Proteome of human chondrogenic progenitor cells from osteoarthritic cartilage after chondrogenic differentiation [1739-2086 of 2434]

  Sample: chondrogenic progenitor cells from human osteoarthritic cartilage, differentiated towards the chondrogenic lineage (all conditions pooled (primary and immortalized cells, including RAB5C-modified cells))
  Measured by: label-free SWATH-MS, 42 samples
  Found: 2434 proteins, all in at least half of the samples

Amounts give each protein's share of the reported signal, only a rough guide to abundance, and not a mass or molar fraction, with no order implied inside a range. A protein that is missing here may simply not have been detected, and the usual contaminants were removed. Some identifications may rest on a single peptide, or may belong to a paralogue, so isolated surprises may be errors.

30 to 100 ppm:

| gene | protein name |
| --- | --- |
| ACACA | Acetyl-CoA carboxylase 1 |
| AIFM2 | Ferroptosis suppressor protein 1 |
| APPL1 | DCC-interacting protein 13-alpha |
| ASL | Argininosuccinate lyase |
| ATXN10 | Ataxin-10 |
| CACHD1 | VWFA and cache domain-containing protein 1 |
| CALHM5 | Calcium homeostasis modulator protein 5 |
| CARM1 | Histone-arginine methyltransferase CARM1 |
| CASP7 | Caspase-7 |
| CD2AP | CD2-associated protein |
| COQ5 | 2-methoxy-6-polyprenyl-1,4-benzoquinol methylase, mitochondrial |
| CPM | Carboxypeptidase M |
| CTNNBL1 | Beta-catenin-like protein 1 |
| CXCL6 | C-X-C motif chemokine 6 |
| EDIL3 | EGF-like repeat and discoidin I-like domain-containing protein 3 |
| EMC8 | ER membrane protein complex subunit 8 |
| EML2 | Echinoderm microtubule-associated protein-like 2 |
| EPN3 | EPN3 protein (Epsin-3) |
| ETFDH | Electron transfer flavoprotein-ubiquinone oxidoreductase, mitochondrial |
| EXOC5 | Exocyst complex component 5 |
| FAU | 40S ribosomal protein S30 |
| FSTL1 | Follistatin-related protein 1 |
| GNL1 | Guanine nucleotide-binding protein-like 1 |
| GTF2I | General transcription factor II-I |
| H0YHG0 | DnaJ homolog subfamily C member 14 |
| HARS2 | Histidine--tRNA ligase, mitochondrial |
| HSPA13 | Heat shock 70 kDa protein 13 |
| LEMD2 | LEM domain-containing protein 2 |
| LXN | Latexin |
| MAIP1 | m-AAA protease-interacting protein 1, mitochondrial |
| MAP4K4 | Mitogen-activated protein kinase kinase kinase kinase 4 (Mitogen-activated protein kinase kinase kinase kinase 4, isoform CRA_a) |
| MPP6 | Membrane protein, palmitoylated 6 (MAGUK p55 subfamily member 6), isoform CRA_a |
| MTMR6 | Phosphatidylinositol-3,5-bisphosphate 3-phosphatase MTMR6 |
| NAE1 | NEDD8-activating enzyme E1 regulatory subunit |
| NDUFS6 | NADH dehydrogenase [ubiquinone] iron-sulfur protein 6, mitochondrial |
| NENF | Neudesin |
| NF2 | Merlin |
| NPEPL1 | Probable aminopeptidase NPEPL1 |
| OASL | 2'-5'-oligoadenylate synthase-like protein |
| PDLIM1 | PDZ and LIM domain protein 1 |
| PNPLA6 | Patatin-like phospholipase domain-containing protein 6 |
| PRPF19 | Pre-mRNA-processing factor 19 |
| RABL6 | Chromosome 9 open reading frame 86, isoform CRA_b (Rab-like protein 6) |
| RALA | Ras-related protein Ral-A |
| RARS2 | Probable arginine--tRNA ligase, mitochondrial |
| RNF214 | RING finger protein 214 |
| RP2 | Protein XRP2 |
| SH3BGRL3 | SH3 domain-binding glutamic acid-rich-like protein 3 |
| SNX27 | Sorting nexin-27 |
| SRP68 | Signal recognition particle subunit SRP68 |
| SUPV3L1 | ATP-dependent RNA helicase SUPV3L1, mitochondrial |
| SYPL1 | Synaptophysin-like protein 1 |
| TAP1 | Antigen peptide transporter 1 |
| TFAM | Transcription factor A, mitochondrial |
| TIMP1 | Metalloproteinase inhibitor 1 |
| TMEM214 | Transmembrane protein 214 |
| TNXB | Tenascin-X |
| TRAP1 | Heat shock protein 75 kDa, mitochondrial |
| TSG101 | Tumor susceptibility gene 101 protein |
| UBA3 | NEDD8-activating enzyme E1 catalytic subunit |
| UBL5 | Ubiquitin-like protein 5 |
| UBXN4 | UBX domain-containing protein 4 |
| UQCC1 | Ubiquinol-cytochrome-c reductase complex assembly factor 1 |
| VCAM1 | Vascular cell adhesion protein 1 |
| VPS45 | Vacuolar protein sorting-associated protein 45 |
| WDR82 | WD repeat-containing protein 82 |
| XRN1 | 5'-3' exoribonuclease 1 |
| YBX1 | Y-box-binding protein 1 |
| ZC3H15 | Zinc finger CCCH domain-containing protein 15 |

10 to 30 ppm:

| symbol | protein name |
| --- | --- |
| ACADS | Short-chain-specific acyl-CoA dehydrogenase, mitochondrial |
| ACOX1 | Peroxisomal acyl-coenzyme A oxidase 1 |
| ACTL6A | Actin-like protein 6A |
| ADAMTS1 | A disintegrin and metalloproteinase with thrombospondin motifs 1 |
| ADAR | Double-stranded RNA-specific adenosine deaminase |
| ADPGK | ADP-dependent glucokinase |
| ADPRS | ADP-ribosylhydrolase ARH3 |
| ALG11 | GDP-Man:Man(3)GlcNAc(2)-PP-Dol alpha-1,2-mannosyltransferase |
| ALG2 | Alpha-1,3/1,6-mannosyltransferase ALG2 |
| AMPD2 | AMP deaminase 2 |
| ANKRD28 | Serine/threonine-protein phosphatase 6 regulatory ankyrin repeat subunit A |
| ANTXR2 | Anthrax toxin receptor |
| AP3M1 | AP-3 complex subunit mu-1 |
| AP3S1 | AP-3 complex subunit sigma-1 |
| AP4S1 | AP-4 complex subunit sigma-1 |
| APOE | Apolipoprotein E |
| ARF4 | ADP-ribosylation factor 4 |
| ARF6 | ADP-ribosylation factor 6 |
| ARMC10 | Armadillo repeat-containing protein 10 |
| ARMCX1 | Armadillo repeat-containing X-linked protein 1 |
| ASCC3 | Activating signal cointegrator 1 complex subunit 3 |
| ATG9A | Autophagy-related protein 9A |
| ATP5F1EP2 | ATP synthase subunit epsilon-like protein, mitochondrial |
| ATP6AP1 | V-type proton ATPase subunit S1 |
| ATXN2L | Ataxin-2-like protein |
| BCS1L | Mitochondrial chaperone BCS1 |
| BPNT2 | Golgi-resident adenosine 3',5'-bisphosphate 3'-phosphatase |
| BUD31 | Protein BUD31 homolog |
| C16orf58 | RUS1 family protein C16orf58 |
| CAMK1 | Calcium/calmodulin-dependent protein kinase type 1 |
| CARHSP1 | Calcium-regulated heat-stable protein 1 |
| CASK | Peripheral plasma membrane protein CASK |
| CD81 | Tetraspanin |
| CDK9 | Cyclin-dependent kinase 9 |
| CDKN2AIP | CDKN2A-interacting protein |
| CERS2 | Ceramide synthase 2 |
| CERT1 | Ceramide transfer protein |
| CHCHD3 | MICOS complex subunit |
| CLCN7 | H(+)/Cl(-) exchange transporter 7 |
| CNOT9 | CCR4-NOT transcription complex subunit 9 |
| COG1 | Conserved oligomeric Golgi complex subunit 1 |
| COL8A1 | Collagen alpha-1(VIII) chain |
| COPG2 | Coatomer subunit gamma-2 |
| COPS6 | COP9 signalosome complex subunit 6 |
| COPS7A | COP9 signalosome complex subunit 7a |
| COX6B1 | Cytochrome c oxidase subunit 6B1 |
| COX7A2 | Cytochrome c oxidase subunit 7A2, mitochondrial |
| CP | Ceruloplasmin |
| CPNE2 | Copine-2 |
| CPSF7 | Cleavage and polyadenylation-specificity factor subunit 7 |
| CRABP2 | Cellular retinoic acid-binding protein 2 |
| CROT | Peroxisomal carnitine O-octanoyltransferase |
| CTBP1 | C-terminal-binding protein 1 |
| CTBS | Di-N-acetylchitobiase |
| CTPS1 | CTP synthase 1 |
| CUL3 | Cullin-3 |
| CYP7B1 | Cytochrome P450 7B1 |
| DAD1 | Dolichyl-diphosphooligosaccharide--protein glycosyltransferase subunit DAD1 (Oligosaccharyl transferase subunit DAD1) |
| DDX21 | Nucleolar RNA helicase 2 |
| DDX23 | Probable ATP-dependent RNA helicase DDX23 |
| DGKA | Diacylglycerol kinase alpha |
| DHCR7 | 7-dehydrocholesterol reductase |
| DHRS1 | Dehydrogenase/reductase SDR family member 1 |
| DHRS4 | Dehydrogenase/reductase SDR family member 4 |
| DHRS7 | Dehydrogenase/reductase SDR family member 7 |
| DHTKD1 | 2-oxoadipate dehydrogenase complex component E1 |
| DHX58 | ATP-dependent RNA helicase DHX58 |
| DIS3 | Exosome complex exonuclease RRP44 |
| DNAJB11 | DnaJ homolog subfamily B member 11 |
| DNAJB4 | DnaJ homolog subfamily B member 4 |
| DSP | Desmoplakin |
| DYNLL1 | Dynein light chain 1, cytoplasmic |
| EFL1 | Elongation factor-like GTPase 1 |
| EIF2B4 | Translation initiation factor eIF-2B subunit delta |
| ELMOD2 | ELMO domain-containing protein 2 |
| EMC3 | ER membrane protein complex subunit 3 |
| EMD | Emerin |
| ENAH | Protein enabled homolog |
| ENDOD1 | Endonuclease domain-containing 1 protein |
| EPHA2 | Ephrin type-A receptor 2 |
| EPS15L1 | Epidermal growth factor receptor substrate 15-like 1 |
| EWSR1 | RNA-binding protein EWS |
| EXOC1 | Exocyst complex component 1 |
| EXOSC9 | Exosome complex component RRP45 (Exosome component 9, isoform CRA_f) |
| FAM3C | Protein FAM3C |
| FKBP8 | Peptidyl-prolyl cis-trans isomerase FKBP8 |
| FMNL2 | Formin-like protein 2 |
| FNDC3A | Fibronectin type-III domain-containing protein 3A |
| FUBP3 | Far upstream element-binding protein 3 |
| FUT11 | GDP-fucose protein O-fucosyltransferase 4 |
| GALNT1 | Polypeptide N-acetylgalactosaminyltransferase 1 |
| GATD3B | Glutamine amidotransferase-like class 1 domain-containing protein 3B, mitochondrial (Keio novel protein-I) (KNP-I) (Protein GT335) (Protein HES1) |
| GIT2 | ARF GTPase-activating protein GIT2 |
| GK | Glycerol kinase |
| GLRX3 | Glutaredoxin-3 |
| GNA11 | Guanine nucleotide-binding protein subunit alpha-11 |
| GOLM1 | Golgi membrane protein 1 |
| GPC6 | Glypican-6 |
| GPD1L | Glycerol-3-phosphate dehydrogenase 1-like protein |
| GPHN | Gephyrin |
| GSPT2 | Eukaryotic peptide chain release factor GTP-binding subunit ERF3B |
| GYG1 | Glycogenin-1 |
| HEBP2 | Heme-binding protein 2 |
| HECW2 | E3 ubiquitin-protein ligase HECW2 |
| HELZ2 | 3'-5' exoribonuclease HELZ2 |
| HERC6 | Probable E3 ubiquitin-protein ligase HERC6 |
| HIP1 | Huntingtin-interacting protein 1 |
| HMBS | Porphobilinogen deaminase |
| HNRNPUL1 | Heterogeneous nuclear ribonucleoprotein U-like protein 1 |
| HSD17B11 | Estradiol 17-beta-dehydrogenase 11 |
| HSPA14 | Heat shock 70 kDa protein 14 |
| HYCC1 | Hyccin |
| IGF2BP2 | Insulin-like growth factor 2 mRNA-binding protein 2 |
| IKBKB | Inhibitor of nuclear factor kappa-B kinase subunit beta |
| IMPDH1 | Inosine-5'-monophosphate dehydrogenase (IMP dehydrogenase) (IMPD) (IMPDH) (EC 1.1.1.205) |
| IPO8 | Importin-8 |
| IQSEC2 | IQ motif and SEC7 domain-containing protein 2 |
| ISG20 | Interferon-stimulated gene 20 kDa protein |
| ITPA | Inosine triphosphate pyrophosphatase |
| JAGN1 | Protein jagunal homolog 1 |
| KIDINS220 | Kinase D-interacting substrate of 220 kDa |
| KIF13A | Kinesin-like protein KIF13A |
| KLHL22 | Kelch-like protein 22 |
| LAMB1 | Laminin subunit beta-1 (Laminin, beta 1, isoform CRA_a) |
| LARP1 | La-related protein 1 |
| LEMD3 | Inner nuclear membrane protein Man1 |
| LGMN | Legumain |
| LLGL1 | Lethal(2) giant larvae protein homolog 1 |
| LZTFL1 | Leucine zipper transcription factor-like protein 1 |
| MACROD1 | ADP-ribose glycohydrolase MACROD1 |
| MACROH2A1 | Core histone macro-H2A.1 |
| MAN1A1 | Mannosyl-oligosaccharide 1,2-alpha-mannosidase IA |
| MAN2B2 | Alpha-mannosidase (EC 3.2.1.-) |
| MAP1S | Microtubule-associated protein 1S |
| MAP2K2 | Dual specificity mitogen-activated protein kinase kinase 2 |
| MAP2K3 | Dual specificity mitogen-activated protein kinase kinase 3 |
| MAPK3 | Mitogen-activated protein kinase 3 |
| MCMBP | Mini-chromosome maintenance complex-binding protein |
| MECR | Enoyl-[acyl-carrier-protein] reductase, mitochondrial |
| MID1 | E3 ubiquitin-protein ligase Midline-1 |
| MINPP1 | Multiple inositol polyphosphate phosphatase 1 |
| MLYCD | Malonyl-CoA decarboxylase, mitochondrial |
| MMAB | Corrinoid adenosyltransferase (EC 2.5.1.17) |
| MOXD1 | DBH-like monooxygenase protein 1 |
| MPC2 | Mitochondrial pyruvate carrier |
| MRPL1 | 39S ribosomal protein L1, mitochondrial |
| MRPL15 | Large ribosomal subunit protein uL15m |
| MRPS23 | 28S ribosomal protein S23, mitochondrial |
| MRPS34 | Small ribosomal subunit protein mS34 |
| MTHFD1L | MTHFD1L protein (Methylenetetrahydrofolate dehydrogenase (NADP+ dependent) 1-like) (Monofunctional C1-tetrahydrofolate synthase, mitochondrial) |
| MTMR9 | Myotubularin-related protein 9 |
| MYCBP2 | E3 ubiquitin-protein ligase MYCBP2 |
| MYO6 | Unconventional myosin-VI |
| NAA25 | N-alpha-acetyltransferase 25, NatB auxiliary subunit |
| NAGA | Alpha-N-acetylgalactosaminidase |
| NASP | Nuclear autoantigenic sperm protein |
| NDUFS7 | NADH dehydrogenase [ubiquinone] iron-sulfur protein 7, mitochondrial |
| NEDD4 | E3 ubiquitin-protein ligase NEDD4 |
| NEK7 | Serine/threonine-protein kinase Nek7 |
| NELFB | Negative elongation factor B |
| NEMF | Nuclear export mediator factor NEMF |
| NEXN | Nexilin |
| NFIX | Nuclear factor 1 |
| NFKB1 | Nuclear factor NF-kappa-B p105 subunit |
| NFS1 | Cysteine desulfurase |
| NIPSNAP2 | Protein NipSnap homolog 2 |
| NOB1 | RNA-binding protein NOB1 |
| NPM1 | Nucleophosmin |
| NQO2 | Ribosyldihydronicotinamide dehydrogenase [quinone] |
| NT5C3A | 5'-nucleotidase (EC 3.1.3.5) |
| NTAN1 | Protein N-terminal asparagine amidohydrolase |
| NUDC | Nuclear migration protein nudC |
| NUDCD3 | NudC domain-containing protein 3 |
| NUP153 | Nuclear pore complex protein Nup153 |
| NUP98 | Nuclear pore complex protein Nup98-Nup96 |
| NXN | Nucleoredoxin |
| OSBPL1A | Oxysterol-binding protein-related protein 1 |
| P3H4 | Endoplasmic reticulum protein SC65 |
| PALLD | Palladin |
| PALM2AKAP2 | PALM2-AKAP2 fusion protein |
| PANK4 | 4'-phosphopantetheine phosphatase |
| PARL | Presenilins-associated rhomboid-like protein, mitochondrial |
| PARP10 | Poly [ADP-ribose] polymerase |
| PARP14 | Protein mono-ADP-ribosyltransferase PARP14 |
| PCCA | Propionyl-CoA carboxylase alpha chain, mitochondrial |
| PCCB | Propionyl-CoA carboxylase beta chain, mitochondrial |
| PCNA | Proliferating cell nuclear antigen |
| PDLIM2 | PDZ and LIM domain protein 2 |
| PDP1 | [Pyruvate dehydrogenase [acetyl-transferring]]-phosphatase 1, mitochondrial |
| PELO | Protein pelota homolog |
| PGAM5 | Serine/threonine-protein phosphatase PGAM5, mitochondrial |
| PIGS | GPI-anchor transamidase component PIGS |
| PIK3CA | Phosphatidylinositol 4,5-bisphosphate 3-kinase catalytic subunit alpha isoform |
| PIN1 | Peptidyl-prolyl cis-trans isomerase (EC 5.2.1.8) |
| PNPLA8 | Calcium-independent phospholipase A2-gamma |
| POGLUT1 | Protein O-glucosyltransferase 1 |
| PPM1F | Protein phosphatase 1F |
| PPWD1 | Peptidylprolyl isomerase domain and WD repeat-containing protein 1 |
| PRKAG1 | 5'-AMP-activated protein kinase subunit gamma-1 |
| PSMG2 | Proteasome assembly chaperone 2 |
| PTCD3 | Small ribosomal subunit protein mS39 |
| PTGR2 | Prostaglandin reductase 2 |
| PTGR3 | Prostaglandin reductase 3 |
| PTGS1 | Prostaglandin G/H synthase 1 |
| PVR | Poliovirus receptor (Poliovirus receptor, isoform CRA_c) |
| PXDN | Peroxidasin homolog |
| QDPR | Dihydropteridine reductase |
| QNG1 | Queuosine 5'-phosphate N-glycosylase/hydrolase |
| QRICH1 | Transcriptional regulator QRICH1 |
| RAB31 | Ras-related protein Rab-31 |
| RAB8B | Ras-related protein Rab-8B |
| RAD23A | UV excision repair protein RAD23 homolog A |
| RANGAP1 | Ran GTPase-activating protein 1 |
| RETREG3 | Reticulophagy regulator 3 |
| RHOT2 | Mitochondrial Rho GTPase 2 |
| RLIG1 | RNA ligase 1 |
| RPL37A | Large ribosomal subunit protein eL43 |
| RPS6KA3 | Ribosomal protein S6 kinase alpha-3 |
| RRM2B | Ribonucleoside-diphosphate reductase subunit M2 B |
| RSL1D1 | Ribosomal L1 domain-containing protein 1 |
| RTF2 | Replication termination factor 2 |
| RUFY2 | RUN and FYVE domain-containing protein 2 |
| SAMD4B | Protein Smaug homolog 2 |
| SCYL2 | SCY1-like protein 2 |
| SEC24B | Protein transport protein Sec24B |
| SELENOH | Selenoprotein H |
| SEPHS1 | Selenide, water dikinase 1 |
| SERPINB8 | Serpin B8 |
| SERPINE1 | Plasminogen activator inhibitor 1 |
| SETSIP | Protein SETSIP |
| SGCD | Delta-sarcoglycan |
| SH3D19 | SH3 domain-containing protein 19 |
| SH3KBP1 | SH3 domain-containing kinase-binding protein 1 |
| SLC12A4 | Solute carrier family 12 member 4 |
| SLC16A7 | Monocarboxylate transporter 2 |
| SLC1A4 | Neutral amino acid transporter A |
| SLC25A13 | Electrogenic aspartate/glutamate antiporter SLC25A13, mitochondrial |
| SLC27A3 | Solute carrier family 27 (Fatty acid transporter), member 3, isoform CRA_d (Solute carrier family 27 member 3) |
| SLC2A1 | Solute carrier family 2, facilitated glucose transporter member 1 |
| SMPD4 | Sphingomyelin phosphodiesterase 4 |
| SMS | Spermine synthase |
| SMU1 | WD40 repeat-containing protein SMU1 |
| SNX8 | Sorting nexin-8 |
| SPATA20 | Spermatogenesis-associated protein 20 |
| SPPL2A | Signal peptide peptidase-like 2A |
| SRSF5 | Serine/arginine-rich splicing factor 5 |
| STAM | Signal transducing adapter molecule 1 |
| STK24 | Serine/threonine-protein kinase 24 (cDNA FLJ61159, highly similar to Serine/threonine-protein kinase 24) |
| STK3 | Serine/threonine-protein kinase 3 |
| STXBP1 | Syntaxin-binding protein 1 |
| SURF1 | Surfeit locus protein 1 |
| TBCE | Tubulin-specific chaperone E |
| TEX264 | Testis-expressed protein 264 |
| TGFB1I1 | Transforming growth factor beta-1-induced transcript 1 protein |
| TMBIM6 | Bax inhibitor 1 |
| TMEM205 | Transmembrane protein 205 |
| TMEM65 | Transmembrane protein 65 |
| TMLHE | Trimethyllysine dioxygenase, mitochondrial |
| TMOD3 | Tropomodulin-3 |
| TOR1AIP2 | Torsin-1A-interacting protein 2 |
| TPBG | Trophoblast glycoprotein |
| TPM3 | Tropomyosin alpha-3 chain |
| TRAPPC3 | Trafficking protein particle complex subunit |
| TRAPPC5 | Trafficking protein particle complex subunit 5 |
| TRIP13 | Pachytene checkpoint protein 2 homolog |
| TUBGCP2 | Gamma-tubulin complex component |
| TXNDC12 | Thioredoxin domain-containing protein 12 |
| TXNIP | Thioredoxin-interacting protein |
| UACA | Uveal autoantigen with coiled-coil domains and ankyrin repeats |
| UBA5 | Ubiquitin-like modifier-activating enzyme 5 |
| UCHL3 | Ubiquitin carboxyl-terminal hydrolase (EC 3.4.19.12) |
| UQCRQ | Cytochrome b-c1 complex subunit 8 |
| VPS25 | Vacuolar protein-sorting-associated protein 25 |
| VPS26B | Vacuolar protein sorting-associated protein 26B |
| VPS35L | VPS35 endosomal protein sorting factor-like |
| WASL | Actin nucleation-promoting factor WASL |
| WDR13 | WD repeat-containing protein 13 |
| ZFR | Zinc finger RNA-binding protein |
| ZRANB2 | Zinc finger Ran-binding domain-containing protein 2 |